**Sh2b3 (SH2B adapter protein 3) in Mus musculus**

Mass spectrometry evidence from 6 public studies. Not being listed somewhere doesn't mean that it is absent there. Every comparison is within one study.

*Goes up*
* mouse CCE embryonic stem cells; Lsd1 knockout vs wild type: 1.4-fold (n=4)
* cultured primary mouse mast cells; IL-4 vs untreated: quantified only in IL-4 (n=4)
* cultured primary mouse mast cells; IL-4 and IL-33 vs untreated: quantified only in IL-4 + IL-33 (n=4)
* cultured primary mouse mast cells; IgE, IL-4 and IL-33 vs untreated: quantified only in IgE + IL-4 + IL-33 (n=4)

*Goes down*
* mouse CCE embryonic stem cells; wild-type LSD1 rescue vs Lsd1 knockout: 1.5-fold (n=4)
* mouse CCE embryonic stem cells; catalytic-mutant LSD1 (A540E/K662A) rescue vs Lsd1 knockout: 1.5-fold (n=4)
* MutuDC dendritic cell line from mouse; CpG vs mock: 2.4-fold (n=3)

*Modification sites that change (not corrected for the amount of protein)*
* S102 phosphorylation (O09039): mouse Ba/F3 pro-B cells expressing JAK2 V617F; Ybx1 shRNA knockdown vs non-targeting shRNA: 1.9-fold lower (n=4)
* S102 phosphorylation (O09039): ULK1/ULK2 double knockout mouse embryonic fibroblasts; HBSS starvation (1 h) vs fed DMEM, in ULK1-re-expressing cells: 1.9-fold higher (n=5)
* S129 phosphorylation (O09039): ULK1/ULK2 double knockout mouse embryonic fibroblasts; HBSS starvation (1 h) vs fed DMEM, in ULK1-re-expressing cells: 1.7-fold higher (n=5)
* S13 and/or S17 phosphorylation (O09039): mouse Ba/F3 pro-B cells expressing JAK2; JAK2 V617F vs wild-type JAK2, both untreated: quantified only in WT untreated (n=4)
* S13 and/or S17 phosphorylation (O09039): mouse Ba/F3 pro-B cells expressing JAK2; EPO vs untreated, wild-type JAK2: quantified only in WT untreated (n=4)
* Y536 phosphotyrosine (O09039): mouse NMuMG mammary epithelial cells stably expressing the indicated construct; Fgfr2 lacking exon 18 vs full-length Fgfr2: 2.8-fold lower (n=3)